**Homo sapiens WD40 repeat-containing protein SMU1 (SMU1) (entries 1 to 296 of 890)**

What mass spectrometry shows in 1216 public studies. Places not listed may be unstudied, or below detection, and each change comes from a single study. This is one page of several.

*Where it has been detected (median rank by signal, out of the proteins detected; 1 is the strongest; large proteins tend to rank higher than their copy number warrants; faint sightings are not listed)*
hESC-derived organoids | rank 310 of 7200 (1 study)
D283 Med cells | rank 410 of 9600 (1 study)
NCI-H660 cells | rank 470 of 9500 (1 study)
1411H cells | rank 260 of 2100 (1 study)
KYSE-270 cells | rank 520 of 8300 (1 study)
B-ALL cells | rank 250 of 1800 (1 study)
HBLAK cells | rank 300 of 2400 (1 study)
CHP-212 cells | rank 280 of 1900 (1 study)
293T cells (Homo sapiens with Severe acute respiratory syndrome coronavirus 2) | rank 580 of 7600 (1 study)
medulloblastoma tumor | rank 610 of 8300 (1 study)
cervical squamous cell carcinoma cells | rank 540 of 6300 (1 study)
OV231 cells | rank 590 of 7200 (1 study)
OCI-Ly1 cells | rank 630 of 7900 (1 study)
iPSC-derived neuronal cells | rank 630 of 7600 (1 study)
Flp-In T-REx 293 cells | rank 670 of 8300 (1 study)
MCF7 and T47D cells | rank 640 of 7400 (1 study)
RH36 cells | rank 490 of 4300 (1 study)
glioma stem cells | rank 630 of 7000 (3 studies, 480 to 1300)
A549 cells (Homo sapiens with Human adenovirus C serotype 5) | rank 580 of 5600 (1 study)
medulloblastoma | rank 680 of 7700 (2 studies, 590 to 770)
TEX cells | rank 650 of 6800 (1 study)
Panc 10.05 cells | rank 600 of 5500 (1 study)
iPSC-derived neural cells | rank 740 of 8300 (1 study)
293T cells | rank 590 of 5400 (2 studies, 570 to 620)
THP-1 macrophages (Homo sapiens with Vaccinia virus) | rank 700 of 7200 (1 study)
MDA-MB-231-LM2 cells | rank 630 of 5600 (1 study)
acute myeloid leukemia cells | rank 560 of 4300 (1 study)
Ewing sarcoma xenograft tumors (Homo sapiens with Mus musculus) | rank 670 of 5600 (1 study)
VM-Cub-1 cells | rank 440 of 2400 (1 study)
prostate cancer cells | rank 820 of 8400 (2 studies, 550 to 1100)
MOLT-4 cells | rank 680 of 5600 (2 studies, 640 to 700)
N/TERT-1 keratinocytes | rank 750 of 6900 (1 study)
colorectal cancer organoids | rank 720 of 6200 (3 studies, 670 to 1500)
trophectoderm-like cells | rank 860 of 8600 (1 study)
vertebra bone marrow | rank 680 of 5400 (1 study)
proximal tubular epithelial cells | rank 740 of 6400 (1 study)
WaGa cells (Homo sapiens with Merkel cell polyomavirus) | rank 610 of 4200 (1 study)
Ewing sarcoma cells | rank 810 of 7300 (1 study)
SCaBER cells | rank 700 of 5400 (1 study)
DKFZ-BT66 cells | rank 720 of 5700 (1 study)
peripheral blood AML blasts | rank 710 of 5500 (1 study)
UM-UC-3 cells | rank 620 of 4100 (2 studies, 420 to 810)
1321N1 cells | rank 1000 of 11000 (1 study)
HSMM-C3 cells | rank 620 of 4100 (1 study)
SW1710 cells | rank 490 of 2500 (1 study)
DKFZ-BT40 cells | rank 730 of 5600 (1 study)
HPB-ALL cells | rank 560 of 3200 (1 study)
peripheral blood leukocytes | rank 630 of 4100 (1 study)
HAP1 cells | rank 830 of 7000 (12 studies, middle half 800 to 980)
peripheral blood leukemia cells | rank 750 of 5600 (3 studies, 710 to 820)
K029A cells | rank 810 of 6600 (1 study)
embryoid bodies | rank 850 of 7200 (1 study)
HFFF-TERT fibroblasts (Homo sapiens with human cytomegalovirus) | rank 760 of 5800 (1 study)
C-28/I2 cells | rank 620 of 3800 (1 study)
KARPAS-45 cells | rank 580 of 3400 (1 study)
pancreatic neuroendocrine neoplasm | rank 840 of 7000 (1 study)
JeKo-1 cells | rank 760 of 5500 (1 study)
U1 cells (Homo sapiens with Human immunodeficiency virus 1) | rank 820 of 6400 (1 study)
PEO1 cells | rank 810 of 6300 (1 study)
A673 cells | rank 790 of 5900 (2 studies, 730 to 840)
Merkel cell carcinoma xenograft tumor (Homo sapiens with Mus musculus) | rank 1100 of 11000 (1 study)
iPSC-derived cardioids | rank 700 of 4600 (1 study)
Hs 578T cells | rank 780 of 5600 (2 studies, 580 to 980)
luminal progenitor cells | rank 800 of 5800 (1 study)
ACH-3P cells | rank 530 of 2600 (1 study)
ALL-SIL cells | rank 600 of 3300 (1 study)
TIG-3 cells | rank 870 of 6700 (1 study)
Flp-In 293 cells | rank 930 of 7700 (1 study)
ventricular zone | rank 540 of 2600 (1 study)
PeTa cells | rank 660 of 3700 (1 study)
tumor pericytes | rank 820 of 5600 (1 study)
CCRF-CEM cells | rank 660 of 3600 (1 study)
LOUCY cells | rank 660 of 3600 (1 study)
LS180 cells | rank 1100 of 11000 (1 study)
fibroblasts (Homo sapiens with Human betaherpesvirus 5) | rank 910 of 6900 (1 study)
SNU-C5 cells (Homo sapiens with Escherichia coli) | rank 1100 of 9100 (1 study)
iPSC-derived podocytes | rank 650 of 3400 (1 study)
BLM cells | rank 980 of 7700 (1 study)
NALM-6 cells | rank 1000 of 8100 (1 study)
PEER cells | rank 660 of 3400 (1 study)
tonsil | rank 800 of 5000 (1 study)
mesangial cells | rank 940 of 6800 (1 study)
CD4+ T cells | rank 990 of 7700 (3 studies, 330 to 1300)
colon organoids | rank 980 of 7500 (1 study)
pancreatic cancer cells | rank 900 of 6300 (3 studies, 580 to 1100)
LNCaP-abl cells | rank 490 of 1900 (1 study)
naive T cells | rank 840 of 5400 (1 study)
SW1463 cells | rank 1100 of 8600 (1 study)
A549 cells (Homo sapiens with Simian adenovirus Y25 with Severe acute respiratory syndrome coronavirus 2) | rank 920 of 6400 (1 study)
3D bone model | rank 670 of 3300 (1 study)
cultured breast cell line | rank 960 of 6900 (1 study)
induced pluripotent stem cells | rank 960 of 7000 (20 studies, middle half 670 to 1100)
OV81.2 cells | rank 980 of 7200 (1 study)
LUHMES cells | rank 790 of 4700 (2 studies, 580 to 1000)
osteosarcoma cells | rank 970 of 7100 (1 study)
Jurkat cells | rank 890 of 5900 (18 studies, middle half 720 to 960)
HEK293 Flp-In cells | rank 1100 of 8400 (1 study)
U-87 MG cells | rank 1000 of 7400 (3 studies, 960 to 1800)
ovarian clear cell carcinoma cells | rank 910 of 6100 (1 study)
A549-ACE2 cells | rank 880 of 5700 (3 studies, 820 to 1200)
SU.86.86 cells | rank 1000 of 7900 (1 study)
VCaP cells | rank 930 of 6300 (2 studies, 870 to 980)
SNU-C5 cells | rank 1100 of 8000 (1 study)
CD4+ CAR-T cells | rank 850 of 5100 (1 study)
1BR3-hTERT cells | rank 1000 of 7400 (1 study)
LGG275 astrocytoma cells | rank 870 of 5300 (1 study)
EGI-1 cells | rank 910 of 5800 (1 study)
cortical plate | rank 610 of 2600 (1 study)
COR-L24 cells | rank 1100 of 8500 (1 study)
NBL-S cells | rank 760 of 3900 (1 study)
HMC3 cells | rank 1100 of 8100 (2 studies, 1000 to 1100)
SK-MEL-239 cells | rank 830 of 4700 (1 study)
iPSC-derived cardiac cells | rank 1000 of 6800 (1 study)
RD cells | rank 1100 of 7700 (2 studies, 720 to 1400)
SK-N-SH cells | rank 710 of 3300 (1 study)
T-REx-293 cells | rank 1000 of 7100 (2 studies, 980 to 1100)
gastric cancer cell lines | rank 1100 of 7500 (1 study)
MKL-1 cells (Homo sapiens with Merkel cell polyomavirus) | rank 770 of 3900 (1 study)
AML blasts | rank 940 of 5800 (2 studies, 930 to 950)
AML cells | rank 940 of 5800 (4 studies, 530 to 1200)
MOLT-16 cells | rank 720 of 3400 (1 study)
HK-2 cells | rank 840 of 4600 (2 studies, 610 to 1100)
NLF cells | rank 740 of 3600 (1 study)
LS1034 cells | rank 1100 of 7900 (1 study)
diffuse intrinsic pontine glioma cells | rank 640 of 2600 (1 study)
HEK293T cells | rank 910 of 5200 (47 studies, middle half 680 to 1100)
lung adenocarcinoma cells | rank 1100 of 7100 (2 studies, 560 to 1600)
HEK293 cells | rank 930 of 5500 (52 studies, middle half 780 to 1200)
GSC456 glioblastoma stem cells | rank 1100 of 7000 (1 study)
tumor | rank 1000 of 6200 (1 study)
SH-SY5Y cells | rank 1100 of 7100 (15 studies, middle half 800 to 1200)
NB4 cells | rank 890 of 4900 (2 studies, 860 to 920)
SUM159PT cells | rank 950 of 5600 (5 studies, 540 to 1400)
22Rv1 cells | rank 900 of 5100 (9 studies, middle half 820 to 1300)
P12-ICHIKAWA cells | rank 740 of 3300 (1 study)
PSN1 cells | rank 1200 of 8900 (1 study)
BPH1 cells | rank 520 of 1600 (1 study)
HT-29 cells | rank 1100 of 7100 (6 studies, 920 to 1500)
astrocytes (Homo sapiens with Human immunodeficiency virus 1 with Severe acute respiratory syndrome coronavirus 2) | rank 980 of 5600 (1 study)
MDA-MB-435 cells | rank 590 of 2000 (1 study)
mammary xenograft tumor (Homo sapiens with Mus musculus) | rank 1200 of 8100 (1 study)
A375 cells | rank 1000 of 5800 (15 studies, middle half 850 to 1300)
MEG-01 cells | rank 1100 of 7300 (2 studies, 1100 to 1200)
LN-229 cells | rank 710 of 2900 (1 study)
embryonic stem cells | rank 1100 of 7100 (6 studies, 400 to 1700)
OVCAR-3 cells | rank 1100 of 7300 (3 studies, 700 to 1400)
iPSC-derived cardiomyocyte differentiation culture | rank 880 of 4400 (1 study)
HSB-2 cells | rank 770 of 3300 (1 study)
MelJuSo cells | rank 950 of 5000 (2 studies, 830 to 1100)
HPAC cells | rank 880 of 4300 (2 studies, 580 to 1200)
LP-1 cells | rank 1200 of 8100 (1 study)
HEK293A cells | rank 890 of 4400 (1 study)
SK-N-BE(2) cells (Homo sapiens with Human alphaherpesvirus 3) | rank 1000 of 5600 (1 study)
mobilized peripheral blood CD34+ cells | rank 1200 of 8300 (1 study)
CD34+ hematopoietic stem/progenitor cells | rank 1100 of 7000 (1 study)
HPNE cells | rank 960 of 4900 (1 study)
Ramos cells | rank 910 of 4500 (5 studies, 820 to 2300)
Burkitt lymphoma tumor | rank 950 of 4900 (1 study)
chronic lymphocytic leukemia cells | rank 840 of 3800 (3 studies, 760 to 1200)
ML-2 cells | rank 1000 of 5800 (1 study)
NB1 cells | rank 1300 of 8300 (2 studies, 1100 to 1400)
glioblastoma stem cells | rank 740 of 2900 (2 studies, 620 to 870)
dermal microvascular endothelial cells | rank 1100 of 6700 (2 studies, 780 to 1500)
SEM cells | rank 1200 of 8100 (1 study)
HL-60 cells | rank 930 of 4600 (6 studies, 520 to 1200)
Caco-2 cells (Homo sapiens with Severe acute respiratory syndrome coronavirus 2) | rank 980 of 5100 (4 studies, 680 to 1400)
skin tumor | rank 1100 of 6500 (1 study)
glioblastoma cells | rank 1100 of 6400 (5 studies, 540 to 3400)
memory T cells | rank 1000 of 5500 (1 study)
lentoid bodies | rank 1300 of 8700 (1 study)
neural progenitor cells | rank 1200 of 7300 (3 studies, 550 to 1400)
DAOY cells | rank 1100 of 5900 (2 studies, 930 to 1200)
cultured cancer cells | rank 1300 of 8300 (1 study)
SW620 cells | rank 990 of 5000 (6 studies, 850 to 1400)
patient-derived glioblastoma cells | rank 900 of 4100 (1 study)
cerebral organoids | rank 1100 of 5700 (8 studies, middle half 870 to 1200)
SCC13 cells | rank 930 of 4400 (1 study)
brainstem organoids | rank 770 of 3000 (1 study)
Huh7 cells | rank 1200 of 7200 (11 studies, middle half 950 to 1700)
H9 embryonic stem cells | rank 950 of 4600 (1 study)
SW480 cells | rank 1200 of 6700 (8 studies, middle half 940 to 1400)
neural stem cells | rank 1300 of 8400 (2 studies, 1200 to 1400)
cultured adipocytes | rank 1100 of 6000 (1 study)
SK-N-SH cells (Homo sapiens with Japanese encephalitis virus) | rank 810 of 3200 (1 study)
Calu-3 cells (Homo sapiens with Severe acute respiratory syndrome coronavirus 2) | rank 1200 of 7400 (4 studies, 900 to 2400)
KBM-7 cells | rank 1200 of 7500 (1 study)
NCI-H23 cells | rank 1100 of 5400 (2 studies, 830 to 1300)
limbal epithelial stem cells | rank 920 of 4100 (1 study)
HCT116 cells | rank 1000 of 5300 (33 studies, middle half 900 to 1300)
BJ-5ta cells | rank 1200 of 6400 (1 study)
low-grade serous ovarian cancer cells | rank 840 of 3400 (1 study)
BEAS-2B cells | rank 730 of 2500 (3 studies, 500 to 1600)
H4 cells | rank 1000 of 5100 (1 study)
MDA-MB-468 cells | rank 1100 of 5600 (5 studies, 710 to 1200)
skull bone marrow | rank 960 of 4300 (1 study)
SK-MEL-2 cells | rank 1200 of 6600 (1 study)
AC16 cells | rank 1200 of 6500 (2 studies, 1100 to 1200)
H1299 cells | rank 1200 of 7300 (3 studies, 1200 to 4400)
RS4;11 cells | rank 1100 of 5800 (1 study)
MNT-1 cells | rank 1100 of 5800 (2 studies, 860 to 1400)
HMy2.C1R cells | rank 1300 of 7700 (1 study)
CHME3 cells | rank 900 of 3800 (1 study)
MV4-11 cells | rank 1200 of 6300 (6 studies, 1100 to 2100)
OPM-2 cells | rank 1300 of 8100 (1 study)
KM12 cells | rank 1100 of 5500 (2 studies, 420 to 1800)
pelvis bone marrow | rank 1100 of 5500 (1 study)
HCCLM3 cells | rank 1100 of 5800 (1 study)
thymus | rank 820 of 3100 (1 study)
lymphoma cell lines | rank 1400 of 9100 (1 study)
SK-N-SH cells (Homo sapiens with West Nile virus) | rank 840 of 3200 (1 study)
CD34+ bone marrow cells | rank 950 of 4100 (1 study)
bladder cancer cell lines | rank 1000 of 4900 (1 study)
PLB-985 cells | rank 1100 of 5900 (1 study)
brain endothelial cells | rank 1400 of 8500 (1 study)
iPSC-derived neurons | rank 1200 of 6800 (6 studies, 560 to 2100)
MD55A3 cells | rank 1300 of 7700 (1 study)
UT-7 cells | rank 1200 of 5900 (1 study)
astrocytes (Homo sapiens with Severe acute respiratory syndrome coronavirus 2) | rank 1100 of 5600 (1 study)
A549-ACE2 cells (Homo sapiens with Severe acute respiratory syndrome coronavirus 2) | rank 1100 of 5700 (3 studies, 870 to 1200)
Mono-Mac-6 cells | rank 1200 of 6000 (1 study)
A375R cells | rank 1100 of 5600 (1 study)
RPMI-8226 cells | rank 1100 of 4900 (3 studies, 1000 to 1400)
KG-1 cells | rank 1200 of 6000 (1 study)
HD-MB03 cells | rank 1000 of 4300 (2 studies, 660 to 1400)
hTERT RPE-1 cells | rank 1300 of 7100 (3 studies, 940 to 2100)
A431 cells | rank 1400 of 7900 (3 studies, 840 to 1400)
EOL-1 cells | rank 1200 of 5900 (1 study)
A549-ACE2 cells (Homo sapiens with Severe acute respiratory syndrome-related coronavirus) | rank 1200 of 5700 (1 study)
TT cells | rank 1400 of 8100 (1 study)
OECM-1 cells | rank 1300 of 6700 (1 study)
leukemic stem/progenitor cells | rank 1400 of 7800 (1 study)
outer annulus fibrosus | rank 600 of 1500 (1 study)
HUVEC-CS cells | rank 1200 of 5900 (1 study)
iPSC-derived endothelial cells | rank 1300 of 6700 (1 study)
CD8+ CAR-T cells | rank 1200 of 6400 (1 study)
Ishikawa cells | rank 1100 of 5400 (2 studies, 1100 to 1200)
SF188 cells | rank 830 of 2800 (1 study)
OCI-AML5 cells | rank 1200 of 5900 (1 study)
U251 cells | rank 1200 of 5400 (3 studies, 1100 to 1400)
WPMY-1 cells | rank 880 of 3100 (1 study)
activated CD4+ T cells | rank 930 of 3400 (1 study)
CD4+CCR6+ T cells | rank 1100 of 5000 (1 study)
induced regulatory T cells | rank 940 of 3500 (1 study)
transplanted colon organoids | rank 1100 of 4700 (1 study)
giant cell tumor of bone cells | rank 1300 of 7000 (1 study)
SUP-T1 cells | rank 830 of 2700 (2 studies, 620 to 1000)
stem cell-derived islets | rank 1100 of 4700 (1 study)
SK-N-BE(2) cells | rank 1300 of 6600 (2 studies, 760 to 1800)
MIA PaCa-2 cells | rank 1200 of 5200 (11 studies, middle half 920 to 1400)
ovarian tumor | rank 1400 of 7300 (3 studies, 1300 to 2000)
Huh7 cells (Homo sapiens with Severe acute respiratory syndrome coronavirus 2) | rank 1200 of 5900 (2 studies, 690 to 1800)
cardiac endothelial cells | rank 1500 of 8400 (1 study)
U2OS cells | rank 1100 of 4800 (20 studies, middle half 800 to 1400)
DLD-1 cells | rank 990 of 3800 (9 studies, middle half 840 to 1200)
Huh1 cells | rank 1200 of 5900 (2 studies, 1100 to 1400)
HUVEC | rank 1300 of 6500 (5 studies, 1100 to 1900)
OMM2.3 cells | rank 920 of 3300 (1 study)
Panc-1 cells | rank 1200 of 5900 (7 studies, 920 to 1400)
NT2-D1 cells | rank 1100 of 4800 (1 study)
anterior lens capsule | rank 1200 of 5500 (1 study)
MOLM-13 cells | rank 1200 of 5800 (3 studies, 850 to 1300)
KG-1a cells | rank 1300 of 6000 (1 study)
SW48 cells | rank 940 of 3400 (1 study)
BT-474 cells | rank 1200 of 5800 (4 studies, 790 to 1600)
K562 cells | rank 1300 of 6000 (22 studies, middle half 1100 to 1500)
EA.hy926 cells | rank 1400 of 7900 (2 studies, 1100 to 1800)
N/TERT keratinocytes | rank 1100 of 4700 (1 study)
HLE-B3 cells | rank 1100 of 4600 (1 study)
neural stem cell spheroids | rank 840 of 2600 (1 study)
MM6 cells | rank 1300 of 5900 (1 study)
iPS cells | rank 950 of 3400 (5 studies, 400 to 1100)
HT-1080 cells | rank 1200 of 5000 (5 studies, 940 to 1500)
NCI-H1568 cells | rank 1400 of 7200 (1 study)
liver sinusoidal endothelial cells | rank 1400 of 6800 (1 study)
RD cells (Homo sapiens with Enterovirus A71) | rank 840 of 2600 (1 study)
imBMEP-A cells | rank 980 of 3500 (1 study)
ME-1 cells | rank 1300 of 5800 (1 study)
LM3 cells | rank 1200 of 5300 (1 study)
bone marrow plasma cells | rank 1200 of 4900 (2 studies, 720 to 1600)
2102Ep cells | rank 940 of 3200 (1 study)
HCT-15 cells | rank 1200 of 5400 (1 study)
NCI-H1975 cells | rank 1200 of 5500 (2 studies, 1200 to 1300)
RKO cells | rank 1200 of 5200 (9 studies, middle half 840 to 1200)
oral squamous cell carcinoma | rank 1100 of 4600 (1 study)
Kasumi-1 cells | rank 1100 of 4500 (3 studies, 880 to 1300)
SD-1 cells | rank 1300 of 5700 (1 study)
IMR-90 cells | rank 1500 of 7500 (1 study)
MO3.13 cells | rank 830 of 2400 (2 studies, 810 to 850)
craniopharyngioma | rank 1000 of 3600 (1 study)
SK-HEP-1 cells | rank 1000 of 3600 (1 study)
CHLA-266 cells | rank 890 of 2700 (1 study)
LS174T cells | rank 1200 of 4700 (2 studies, 1100 to 1300)
Patu-T cells | rank 890 of 2800 (1 study)
ARPE-19 cells | rank 1400 of 6600 (2 studies, 960 to 1800)
SIG-M5 cells | rank 1300 of 5800 (1 study)
KM12SM cells | rank 1400 of 6700 (1 study)